## OJ1288_D09.22, Ras-GTPase-activating protein binding protein 1 in Oryza sativa

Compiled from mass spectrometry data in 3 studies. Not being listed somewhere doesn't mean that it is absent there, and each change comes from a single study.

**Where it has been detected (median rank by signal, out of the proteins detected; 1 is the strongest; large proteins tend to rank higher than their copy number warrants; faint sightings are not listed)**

• leaf | rank 860 of 7700 (2 studies, 710 to 1000)
• seed | rank 1400 of 6000 (1 study)
• cultured cells | rank 970 of 1900 (1 study)

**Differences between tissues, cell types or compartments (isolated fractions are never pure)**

• seed vs leaf [Oryza sativa]: 2.1× lower (n=3)